== Smpdl3a – Cyclic GMP-AMP phosphodiesterase SMPDL3A in Rattus norvegicus [Q641Z7] ==

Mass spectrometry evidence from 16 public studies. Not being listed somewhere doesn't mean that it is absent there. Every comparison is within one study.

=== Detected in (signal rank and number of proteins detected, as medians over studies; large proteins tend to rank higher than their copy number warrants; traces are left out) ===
NR8383 cells [rank 600 of 3700 (2 studies, 410 to 780)]
NR8383 macrophages [rank 530 of 1300 (1 study)]
urine [rank 700 of 1900 (1 study)]
cardiomyocyte-neuron co-culture [rank 1400 of 2500 (1 study)]
spinal cord [rank 2600 of 7100 (1 study)]
liver [rank 2300 of 4200 (4 studies, 1900 to 3600)]
cardiomyocytes [rank 2900 of 5500 (1 study)]
heart [rank 3200 of 5500 (2 studies, 1900 to 4400)]
bone marrow mesenchymal stromal cells [rank 3800 of 7300 (1 study)]

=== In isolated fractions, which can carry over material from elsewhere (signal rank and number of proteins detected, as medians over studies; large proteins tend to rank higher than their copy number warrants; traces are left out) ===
NR8383 macrophages, culture medium [rank 120 of 540 (1 study)]
NR8383 cells, culture medium [rank 120 of 450 (1 study)]

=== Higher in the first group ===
lung tissue of rats | 3 h after oleic acid vs before treatment | 1.8× (n=3)

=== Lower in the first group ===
colonic epithelial cells isolated from male Wistar Munich rats | bile acid diet (1% w/w, 10 days) vs control diet | 1.4× (n=5)
rat alveolar macrophage NR8383 cells | iE-DAP (24 h) vs untreated | 1.8× (n=4)